== MLEC – Malectin, Sus scrofa [A0A286ZWU9] ==

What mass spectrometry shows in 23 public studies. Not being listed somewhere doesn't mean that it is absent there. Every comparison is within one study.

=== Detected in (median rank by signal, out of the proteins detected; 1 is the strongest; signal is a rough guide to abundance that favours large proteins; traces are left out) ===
anterior pituitary cells: no. 430 of 6400 (1 study)
distal colon: no. 320 of 3200 (1 study)
granulosa cells: no. 350 of 3700 (2 studies, 280 to 430)
pancreas: no. 530 of 6500 (2 studies, 510 to 550)
pituitary gland: no. 560 of 6400 (1 study)
ileum: no. 470 of 3300 (1 study)
pancreatic ductal organoids: no. 760 of 8300 (1 study)
stomach fundus: no. 440 of 2400 (1 study)
stomach pylorus: no. 500 of 3000 (1 study)
proximal colon: no. 540 of 3500 (1 study)
duodenum: no. 540 of 3500 (1 study)
blood plasma: no. 370 of 1000 (1 study)
cecum: no. 740 of 3500 (1 study)
left atrium: no. 980 of 5200 (1 study)
fermented sausage (Sus scrofa with Lactococcus lactis): no. 630 of 1900 (1 study)
right atrium: no. 1000 of 5200 (1 study)
bladder urothelium: no. 340 of 490 (1 study)
skeletal muscle: no. 910 of 3000 (1 study)
longissimus dorsi muscle: no. 1200 of 5100 (1 study)
lung: no. 1100 of 4200 (2 studies, 790 to 1400)
right ventricle: no. 1400 of 5000 (1 study)
left ventricle: no. 1500 of 5000 (1 study)
jejunum: no. 1300 of 3500 (1 study)
liver: no. 1000 of 1900 (1 study)
lung lower lobe: no. 1300 of 3200 (1 study)
peripheral blood mononuclear cells: no. 1300 of 2800 (1 study)
caudate nucleus: no. 1700 of 5100 (1 study)
lung upper lobe: no. 1300 of 2900 (1 study)
cerebral cortex: no. 1900 of 4600 (1 study)
heart: no. 1400 of 2400 (1 study)
airway leukocytes: no. 1500 of 2400 (1 study)

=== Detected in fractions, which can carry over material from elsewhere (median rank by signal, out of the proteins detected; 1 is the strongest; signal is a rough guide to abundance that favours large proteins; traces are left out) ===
liver, microsomes: no. 360 of 1800 (1 study)
gastric parietal cells, stimulation-associated vesicles: no. 650 of 2400 (1 study)

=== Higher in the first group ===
longissimus dorsi muscle of large-body Lijiang pigs | 6 months vs 0 months old, large-body Lijiang pigs | 2.5x (n=3)
longissimus dorsi muscle of small-body Lijiang pigs | 6 months vs 0 months old, small-body Lijiang pigs | 2.2x (n=3)